## Saccharomyces cerevisiae ZDS2 (Protein ZDS2)

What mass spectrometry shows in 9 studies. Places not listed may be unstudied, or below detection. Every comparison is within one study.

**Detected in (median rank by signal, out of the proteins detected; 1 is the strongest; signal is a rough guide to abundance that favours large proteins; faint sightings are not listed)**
• cultured cells — rank 2200 of 3900 (2 studies, 2100 to 2300)

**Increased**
• oleate vs glucose as carbon source — whole cells of Saccharomyces cerevisiae strain BY4741 — 2.9-fold (n=4)

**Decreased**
• 2 h glycerol at 37°C vs glucose, wild type — Saccharomyces cerevisiae BY4741 cells — 1.5-fold (n=4)
• desiccated and rehydrated soluble fraction vs total lysate — clarified lysate of Saccharomyces cerevisiae BY4742 cells from log-phase culture — 2.2-fold (n=3)

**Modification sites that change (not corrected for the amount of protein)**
• S267 phosphorylation (P54786): nitrogen starvation vs exponential growth, wild type — Saccharomyces cerevisiae wild-type cells grown in synthetic dextrose complete medium — 1.5-fold lower (n=6)
• S304 phosphorylation (P54786): rapamycin for 1 h vs untreated, in npr1 deletion cells — Saccharomyces cerevisiae cells grown in synthetic dextrose complete medium — 1.7-fold lower (n=3)
• S304 phosphorylation (P54786): nitrogen starvation vs exponential growth, wild type — Saccharomyces cerevisiae wild-type cells grown in synthetic dextrose complete medium — 2-fold lower (n=6)
• S315 phosphorylation (P54786): starvation vs exponential growth — Saccharomyces cerevisiae BY4741 cells — 2.2-fold lower (n=2)
• S454 phosphorylation (P54786): nocodazole mitotic arrest (90 min) vs early S-phase (30 min) after release from G1 — W303 Saccharomyces cerevisiae cells synchronized in G1 with alpha factor and released — 1.4-fold lower (n=3)
• S58 phosphorylation (P54786): nitrogen starvation vs exponential growth, wild type — Saccharomyces cerevisiae wild-type cells grown in synthetic dextrose complete medium — 2.9-fold higher (n=6)
• S696 phosphorylation (P54786): nitrogen starvation vs exponential growth, wild type — Saccharomyces cerevisiae wild-type cells grown in synthetic dextrose complete medium — 2.1-fold higher (n=6)
• S94 phosphorylation (P54786): nitrogen starvation vs exponential growth, wild type — Saccharomyces cerevisiae wild-type cells grown in synthetic dextrose complete medium — 5.3-fold lower (n=6)
• T265 phosphorylation (P54786): nitrogen starvation vs exponential growth, wild type — Saccharomyces cerevisiae wild-type cells grown in synthetic dextrose complete medium — 1.5-fold lower (n=6)
• T339 phosphorylation (P54786): nitrogen starvation vs exponential growth, wild type — Saccharomyces cerevisiae wild-type cells grown in synthetic dextrose complete medium — 2.6-fold lower (n=6)